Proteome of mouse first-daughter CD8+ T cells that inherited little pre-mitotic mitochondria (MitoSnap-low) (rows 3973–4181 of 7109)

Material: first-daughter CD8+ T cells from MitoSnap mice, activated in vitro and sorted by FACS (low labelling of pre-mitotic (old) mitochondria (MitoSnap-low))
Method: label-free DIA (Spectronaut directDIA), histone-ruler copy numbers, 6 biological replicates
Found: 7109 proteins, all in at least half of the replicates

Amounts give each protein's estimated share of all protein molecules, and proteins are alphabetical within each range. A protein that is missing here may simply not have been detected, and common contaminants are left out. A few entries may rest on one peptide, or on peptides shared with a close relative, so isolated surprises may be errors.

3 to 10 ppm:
Aar2 (Protein AAR2 homolog)
Abhd11 (sn-1-specific diacylglycerol lipase ABHD11)
Abhd12 (Lysophosphatidylserine lipase ABHD12)
Abhd14b (Putative protein-lysine deacylase ABHD14B)
Abraxas1 (BRCA1-A complex subunit Abraxas 1)
Acad8 (Isobutyryl-CoA dehydrogenase, mitochondrial)
Acsl3 (Fatty acid CoA ligase Acsl3)
Aen (Apoptosis-enhancing nuclease)
Afm (Afamin)
Agpat4 (1-acyl-sn-glycerol-3-phosphate acyltransferase delta)
Akap13 (A-kinase anchor protein 13)
Alcam (CD166 antigen)
Ankrd46 (Ankyrin repeat domain-containing protein 46)
Arfrp1 (ADP-ribosylation factor-related protein 1)
Arl6ip4 (ADP-ribosylation factor-like protein 6-interacting protein 4)
Armt1 (Damage-control phosphatase ARMT1)
Asah1 (Acid ceramidase)
Ascc2 (Activating signal cointegrator 1 complex subunit 2)
Atp5if1 (ATPase inhibitor, mitochondrial)
Baiap2 (BAR/IMD domain-containing adapter protein 2)
Bcl11b (B-cell lymphoma/leukemia 11B)
Bcl2l11 (Bcl-2-like protein 11)
Brat1 (Integrator complex assembly factor BRAT1)
Brd9 (Bromodomain-containing protein 9)
Bud13 (BUD13 homolog)
Ccdc51 (Mitochondrial potassium channel)
Cdyl2 (Chromodomain Y-like protein 2)
Cfap298 (Cilia- and flagella-associated protein 298)
Chchd1 (Small ribosomal subunit protein mS37)
Chmp2b (Charged multivesicular body protein 2b)
Chuk (Inhibitor of nuclear factor kappa-B kinase subunit alpha)
Cldnd1 (Claudin domain-containing protein 1)
Cnpy3 (Protein canopy homolog 3)
Cog3 (Conserved oligomeric Golgi complex subunit 3)
Col3a1 (Collagen alpha-1(III) chain)
Cps1 (Carbamoyl-phosphate synthase [ammonia], mitochondrial)
Crcp (DNA-directed RNA polymerase III subunit RPC9)
Cryl1 (Lambda-crystallin homolog)
Cryz (Quinone oxidoreductase)
Csnk1g3 (Casein kinase I isoform gamma-3)
Cstf2t (Cleavage stimulation factor subunit 2 tau variant)
Cyb561d2 (Transmembrane reductase CYB561D2)
Cyld (Ubiquitin carboxyl-terminal hydrolase CYLD)
Ddx28 (Probable ATP-dependent RNA helicase DDX28)
Dennd11 (DENN domain-containing protein 11)
Desi1 (Desumoylating isopeptidase 1)
Dhx58 (ATP-dependent RNA helicase DHX58)
Dicer1 (Endoribonuclease Dicer)
Dna2 (DNA replication ATP-dependent helicase/nuclease DNA2)
Dnajb12 (DnaJ homolog subfamily B member 12)
Dnajc10 (DnaJ homolog subfamily C member 10)
Dusp12 (Dual specificity protein phosphatase 12)
Efemp1 (EGF-containing fibulin-like extracellular matrix protein 1)
Eral1 (GTPase Era, mitochondrial)
Ermp1 (Endoplasmic reticulum metallopeptidase 1)
Exoc1 (Exocyst complex component 1)
Fancd2 (Fanconi anemia group D2 protein homolog)
Fbxo22 (F-box only protein 22)
Fdx1 (Adrenodoxin, mitochondrial)
Fn1 (Fibronectin)
Galm (Galactose mutarotase)
Gcdh (Glutaryl-CoA dehydrogenase, mitochondrial)
Gde1 (Glycerophosphodiester phosphodiesterase 1)
Gemin8 (Gem-associated protein 8)
Gfm2 (Ribosome-releasing factor 2, mitochondrial)
Golga2 (Golgin subfamily A member 2)
Golga3 (Golgin subfamily A member 3)
Gopc (Golgi-associated PDZ and coiled-coil motif-containing protein)
Gtf3c1 (General transcription factor 3C polypeptide 1)
Gtse1 (G2 and S phase-expressed protein 1)
H2ac4/H2ac6/H2ac7/… (Histone H2A type 1-B)
Hacd2 (Very-long-chain (3R)-3-hydroxyacyl-CoA dehydratase 2)
Hagh (Hydroxyacylglutathione hydrolase, mitochondrial)
Hdac3 (Histone deacetylase 3)
Heatr6 (HEAT repeat-containing protein 6)
Hmmr (Hyaluronan mediated motility receptor)
Hook3 (Protein Hook homolog 3)
Ier3ip1 (Immediate early response 3-interacting protein 1)
Ift25 (Intraflagellar transport protein 25 homolog)
Insrr (Insulin receptor-related protein)
Ints12 (Integrator complex subunit 12)
Irak4 (Interleukin-1 receptor-associated kinase 4)
Irf2bpl (Probable E3 ubiquitin-protein ligase IRF2BPL)
Isca1 (Iron-sulfur cluster assembly 1 homolog, mitochondrial)
Itpk1 (Inositol-tetrakisphosphate 1-kinase)
Kdm2a (Lysine-specific demethylase 2A)
Lamtor4 (Ragulator complex protein LAMTOR4)
Lancl1 (Glutathione S-transferase LANCL1)
Ldah (Lipid droplet-associated hydrolase)
Lonp2 (Lon protease homolog 2, peroxisomal)
Lpp (Lipoma-preferred partner homolog)
Lrch1 (Leucine-rich repeat and calponin homology domain-containing protein 1)
Ly75 (Lymphocyte antigen 75)
Madd (MAP kinase-activating death domain protein)
Man1a2 (Mannosyl-oligosaccharide 1,2-alpha-mannosidase IB)
Man2c1 (Alpha-mannosidase 2C1)
Map7d1 (MAP7 domain-containing protein 1)
Marcks (Myristoylated alanine-rich C-kinase substrate)
Med15 (Mediator of RNA polymerase II transcription subunit 15)
Med8 (Mediator of RNA polymerase II transcription subunit 8)
Mios (GATOR2 complex protein MIOS)
Mipep (Mitochondrial intermediate peptidase)
Mitd1 (MIT domain-containing protein 1)
Mkln1 (Muskelin)
Mkrn2 (E3 ubiquitin-protein ligase makorin-2)
Mob1a (MOB kinase activator 1A)
Mrpl54 (Large ribosomal subunit protein mL54)
Mrps18a (Large ribosomal subunit protein mL66)
Mtch1 (Mitochondrial carrier homolog 1)
Mtco1 (Cytochrome c oxidase subunit 1)
Myo1f (Unconventional myosin-If)
Nacc1 (Nucleus accumbens-associated protein 1)
Naf1 (H/ACA ribonucleoprotein complex non-core subunit NAF1)
Ndufaf7 (Protein arginine methyltransferase NDUFAF7, mitochondrial)
Nek9 (Serine/threonine-protein kinase Nek9)
Nipbl (Nipped-B-like protein)
Nme3 (Nucleoside diphosphate kinase 3)
Nr4a3 (Nuclear receptor subfamily 4 group A member 3)
Nsd3 (Histone-lysine N-methyltransferase NSD3)
Nup42 (Nucleoporin NUP42)
P10404 (MLV-related proviral Env polyprotein)
Padi2 (Protein-arginine deiminase type-2)
Pank2 (Pantothenate kinase 2, mitochondrial)
Panx1 (Pannexin-1)
Papss1 (Bifunctional 3'-phosphoadenosine 5'-phosphosulfate synthase 1)
Pdrg1 (p53 and DNA damage-regulated protein 1)
Phf2 (Lysine-specific demethylase PHF2)
Pi4ka (Phosphatidylinositol 4-kinase alpha)
Pik3c3 (Phosphatidylinositol 3-kinase catalytic subunit type 3)
Pip4k2c (Phosphatidylinositol 5-phosphate 4-kinase type-2 gamma)
Pip5k1a (Phosphatidylinositol 4-phosphate 5-kinase type-1 alpha)
Pkn2 (Serine/threonine-protein kinase N2)
Plbd2 (Putative phospholipase B-like 2)
Plekho2 (Pleckstrin homology domain-containing family O member 2)
Polr2f (DNA-directed RNA polymerases I, II, and III subunit RPABC2)
Polr3k (DNA-directed RNA polymerase III subunit RPC10)
Ppox (Protoporphyrinogen oxidase)
Ppp2cb (Serine/threonine-protein phosphatase 2A catalytic subunit beta isoform)
Ppp2r5e (Serine/threonine-protein phosphatase 2A 56 kDa regulatory subunit epsilon isoform)
Pptc7 (Protein phosphatase PTC7 homolog)
Ptpn22 (Tyrosine-protein phosphatase non-receptor type 22)
Ptpn23 (Tyrosine-protein phosphatase non-receptor type 23)
Pygl (Glycogen phosphorylase, liver form)
Q80X32 (UPF0461 protein C5orf24 homolog)
Rabggtb (Geranylgeranyl transferase type-2 subunit beta)
Rabl3 (Rab-like protein 3)
Rassf1 (Ras association domain-containing protein 1)
Rbm12b2 (RNA-binding protein 12B-B)
Recql (ATP-dependent DNA helicase Q1)
Rfk (Riboflavin kinase)
Rgs14 (Regulator of G-protein signaling 14)
Rigi (Antiviral innate immune response receptor RIG-I)
Rnf31 (E3 ubiquitin-protein ligase RNF31)
Rock2 (Rho-associated protein kinase 2)
Rrp36 (Ribosomal RNA processing protein 36 homolog)
Scly (Selenocysteine lyase)
Scpep1 (Retinoid-inducible serine carboxypeptidase)
Scrib (Protein scribble homolog)
Selenoi (Ethanolaminephosphotransferase 1)
Selplg (P-selectin glycoprotein ligand 1)
Sephs2 (Selenide, water dikinase 2)
Sgo2a (Shugoshin 2A)
Sik3 (Serine/threonine-protein kinase SIK3)
Slamf7 (SLAM family member 7)
Slc12a7 (Solute carrier family 12 member 7)
Slc7a3 (Cationic amino acid transporter 3)
Smarcad1 (SWI/SNF-related matrix-associated actin-dependent regulator of chromatin subfamily A containing DEAD/H box 1)
Smc5 (Structural maintenance of chromosomes protein 5)
Smc6 (Structural maintenance of chromosomes protein 6)
Smg1 (Serine/threonine-protein kinase SMG1)
Snap47 (Synaptosomal-associated protein 47)
Snx19 (Sorting nexin-19)
Snx9 (Sorting nexin-9)
Sp1 (Transcription factor Sp1)
Spin1 (Spindlin-1)
Stambpl1 (AMSH-like protease)
Stat2 (Signal transducer and activator of transcription 2)
Tars2 (Threonine--tRNA ligase, mitochondrial)
Tax1bp1 (Tax1-binding protein 1 homolog)
Tbcc (Tubulin-specific chaperone C)
Tcf25 (Ribosome quality control complex subunit TCF25)
Tgs1 (Trimethylguanosine synthase)
Thada (tRNA (32-2'-O)-methyltransferase regulator THADA)
Timm22 (Mitochondrial import inner membrane translocase subunit Tim22)
Timmdc1 (Complex I assembly factor TIMMDC1, mitochondrial)
Tipin (TIMELESS-interacting protein)
Tmem115 (Transmembrane protein 115)
Tmem87a (Transmembrane protein 87A)
Tnfrsf4 (Tumor necrosis factor receptor superfamily member 4)
Topbp1 (DNA topoisomerase 2-binding protein 1)
Tp53bp1 (TP53-binding protein 1)
Trim56 (E3 ubiquitin-protein ligase TRIM56)
Txlng (Gamma-taxilin)
Ubp1 (Upstream-binding protein 1)
Ubr2 (E3 ubiquitin-protein ligase UBR2)
Uchl1 (Ubiquitin carboxyl-terminal hydrolase isozyme L1)
Uimc1 (BRCA1-A complex subunit RAP80)
Uqcc5 (Ubiquinol-cytochrome c reductase complex assembly factor 5)
Utf1 (Undifferentiated embryonic cell transcription factor 1)
Vps4a (Vacuolar protein sorting-associated protein 4A)
Vps52 (Vacuolar protein sorting-associated protein 52 homolog)
Vps53 (Vacuolar protein sorting-associated protein 53 homolog)
Wac (WW domain-containing adapter protein with coiled-coil)
Wdr6 (tRNA (34-2'-O)-methyltransferase regulator WDR6)
Yipf4 (Protein YIPF4)
Zc3h4 (Zinc finger CCCH domain-containing protein 4)
Zcchc9 (Zinc finger CCHC domain-containing protein 9)
Zfpl1 (Zinc finger protein-like 1)
Znf800 (Zinc finger protein 800)